Glycine max LOC100807007 – Beta-adaptin-like protein

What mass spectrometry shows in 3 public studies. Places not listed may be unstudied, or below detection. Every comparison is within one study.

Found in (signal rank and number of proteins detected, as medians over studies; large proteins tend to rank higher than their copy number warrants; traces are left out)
leaf	no. 1000 of 7200 (1 study)
root	no. 1100 of 5500 (1 study)
radicle	no. 1100 of 3100 (1 study)